Protein abundance in human MDA-MB-231 breast cancer cells [1-523 of 3664]

MDA-MB-231 is a human triple-negative breast adenocarcinoma cell line with an invasive, mesenchymal-like phenotype. Whole-cell protein digests of the parental line were measured by label-free mass spectrometry to record endogenous protein levels. The measurements served as a baseline for interaction mapping of frequently altered breast cancer proteins.

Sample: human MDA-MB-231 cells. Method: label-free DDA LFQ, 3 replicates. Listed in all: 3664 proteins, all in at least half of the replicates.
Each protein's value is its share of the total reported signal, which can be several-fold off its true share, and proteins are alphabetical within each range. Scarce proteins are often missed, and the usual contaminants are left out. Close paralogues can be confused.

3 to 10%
ACTG1; VIM.

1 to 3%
AHNAK; ANXA2/ANXA2P2; EEF1A1/EEF1A1P5; ENO1; GAPDH; H2AX/H2AC1; H2BC14/H2BC15/H2BC9/…; HSP90AA1; HSPA8; LDHA; MYH9; PKM; PLEC; TUBA1B; TUBB4B.

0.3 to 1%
ACTA1/ACTC1/ACTG2/…; ACTN4; ALDOA; CALM1; CFL1; CLTC; EEF2; FLNA; FLNB; H2AC14/H2AC12/H2AJ/…; H4C1; HNRNPA1/HNRNPA1L2; HNRNPA2B1; HSP90AB1; HSP90B1; HSPA5; HSPD1; KRT18; KRT8; LGALS1.
LMNA; NPM1; PFN1; PGK1; PPIA; PRDX1; S100A6; TMSB4X; TPI1; TPM4; YWHAE; YWHAZ.

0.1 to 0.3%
ACTN1; ANXA1; ANXA5; ATP1A1; ATP5F1A; ATP5F1B; CALR; CANX.
CAP1; CCT2; CCT4; CCT8; CD44; CLIC1; CTSD; DDX5.
DHX9; DYNC1H1; EEF1D; EEF1G; EIF4A1; EIF5A/EIF5AL1; EZR; FASN.
FLNC; GANAB; GDI2; GPI; H1-2; H3-3A; HLA-A; HMGN2.
HNRNPC; HNRNPD; HNRNPH1; HNRNPK; HNRNPM; HNRNPU; HSPA1B/HSPA1A; HSPA4.
HSPA9; HSPE1; IQGAP1; KPNB1; KRT19; KRT7; LASP1; LDHB.
LRPPRC; MAP4; MATR3; MDH2; MSN; MT2A/MT1X/MT1G/…; MYL6; MYOF.
NCL; NME1; NME2; P4HB; PABPC1; PDIA3; PGAM1; PLS3.
PRKDC; PTBP1; PTMA; RACK1; RAN; RPL10A; RPL13; RPL3.
RPL4; RPL6; RPL7; RPL7A; RPLP2; RPS19; RPS2; RPS3.
RPS3A; RPS4X; RPS8; RPS9; RPSA; RRBP1; S100A11; SERBP1.
SFPQ; SLC25A6; SPTAN1; SPTBN1; STIP1; STMN1; TAGLN2; TGM2.
TKT; TLN1; TMSB10; TUBB; TXN; UBA1; VCL; VCP.
VDAC1; WDR1; YBX1.

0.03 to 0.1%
ABCE1; ACADVL; ACAT1; ACLY; ACTR3; AHCY; AKR1B1; ANXA3; ANXA6; AP2B1; ARCN1; ARF4; ARHGDIA; ARPC1B; ATIC; ATL3; ATP2A2; BANF1; BASP1; BCAP31; CACYBP; CAD; CALU; CAND1; CAPN2.
CAPNS1; CAPZA1; CAPZB; CAST; CAV1; CAVIN1; CBX3; CCT3; CCT5; CCT6A; CCT7; CD59; CDK1; CKAP4; CLTA; CNN3; COPA; COPB1; COPB2; COPG1; CORO1C; COTL1; CPOX; CS; CSE1L.
CSRP1; CTTN; DARS1; DDB1; DDX1; DDX21; DDX27; DDX39B; DDX3X; DEK; DHX15; DLG1; DPYSL2; DSP; DSTN; EDF1; EEF1B2; EFTUD2; EHD1; EIF2S1; EIF2S3/EIF2S3B; EIF3A; EIF3B; EIF3C/EIF3CL; EIF3G.
EIF3I; EIF3L; EIF4A3; EIF4B; EIF4G1; EIF4H; EIF5B; EIF6; ELAVL1; EPRS1; ERH; ESYT1; FBL; FH; FKBP1A; FKBP4; FUS; G3BP1; G6PD; GARS1; GART; GCN1; GLO1; GLUD1/GLUD2; GSN.
GSTO1; GSTP1; H2BC21/H2BC3/H2BC17/…; HADHA; HDGF; HINT1; HK1; HMGA1; HMGB1; HMGB2; HNRNPA3; HNRNPAB; HNRNPF; HNRNPL; HNRNPR; HSPA6; HSPB1; HSPH1; HUWE1; HYOU1; IARS1; ILF2; ILF3; IMMT; IMPDH2.
IPO5; ITGA3; ITGB1; JPT1; KHDRBS1; KHSRP; KIF5B; KPNA2; KTN1; LAP3; LGALS3; LIMA1; LMNB1; LMNB2; LRRC59; LUC7L2; MACROH2A1; MAP1B; MAPRE1; MARCKS; MDH1; MKI67; MTHFD1; MVP; MYL12A/MYL12B.
MYO1C; NACA; NAMPT; NAP1L1; NAP1L4; NASP; NIBAN2; NOLC1; NONO; NPEPPS; NT5E; NUDC; NUMA1; OLA1; PA2G4; PAICS; PAK2; PARK7; PARP1; PC; PCBP1; PCBP2; PCNA; PDCD6IP; PDIA4.
PDIA6; PEBP1; PFKP; PGD; PGM1; PHB1; PHB2; PLIN3; PPA1; PPIB; PPP2R1A; PRDX2; PRDX3; PRDX6; PRKCSH; PRPF8; PSAP; PSMC2; PSMC4; PSMD1; PSMD11; PSMD2; PSMD3; PSME1; PTGES3.
PYGB; QARS1; RAB11B/RAB11A; RAB1B; RAB5A; RAD23B; RALY; RANBP1; RANGAP1; RARS1; RBBP4; RBBP7; RBM14; RBMX; RCN1; RDX; RHOA; RNH1; RPL10; RPL11; RPL12; RPL13A; RPL14; RPL15; RPL17.
RPL18; RPL18A; RPL19; RPL21; RPL22; RPL23; RPL23A; RPL24; RPL26; RPL27; RPL27A; RPL28; RPL30; RPL31; RPL32; RPL34; RPL35; RPL35A; RPL37A; RPL5; RPL8; RPL9; RPLP0/RPLP0P6; RPN1; RPN2.
RPS10/RPS10P5; RPS11; RPS12; RPS13; RPS14; RPS15; RPS15A; RPS16; RPS17; RPS18; RPS20; RPS21; RPS23; RPS25; RPS26/RPS26P11; RPS27; RPS27A/UBB/UBC; RPS28; RPS5; RPS6; RPS7; RSL1D1; RTN4; S100A10; S100A4.
SDHA; SEPTIN7; SEPTIN9; SERPINB1; SERPINB9; SERPINH1; SET/SETSIP; SF3B1; SF3B2; SF3B3; SFN; SH3BGRL3; SHMT2; SLC25A3; SLC25A5; SLC3A2; SMC2; SMC4; SMS; SND1; SNRNP200; SNRNP70; SOD1; SRRM2; SRSF1.
SRSF2; SRSF3; SRSF6; SSB; STRAP; SUMO2; SUPT16H; SYNCRIP; TAF15; TALDO1; TARS1; TBCA; TCP1; TFRC; TMPO; TOP1; TOP2A; TPD52L2; TPM3; TPR; TPT1; TRIM28; TUBB2A; TUBB8/TUBB8B; TUFM.
TXNDC5; TXNRD1; UPF1; VAPA; VARS1; VDAC2; XRCC5; XRCC6; YWHAB; YWHAG; YWHAQ.

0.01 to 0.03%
AHSA1; ARPC4; BSG; CAPG; CAPN1; CAPRIN1; CDC37; CNBP; DLD; EIF2S2; EIF3F; ERP29; GNAI2; GNB2; H3C1/H3-4; ITGA6; MARK2; MCM3; MCM6; RAC1/RAC3; RBM3; RPLP1; SEPTIN2.
SERPINB6; SF3A1; SLC25A24; STMN2; TRIM25; TUBB6; U2AF2; XPO1.

Vimentin ranks second, just below cytoplasmic actin. The epithelial keratins KRT8 and KRT18 sit much lower, which fits the mesenchymal character of this line. Galectin-1, S100A6, non-muscle myosin MYH9 and lactate dehydrogenase A also rank high, alongside the usual glycolytic enzymes, chaperones and histones. Values are each protein's share of the total measured intensity, not absolute amounts.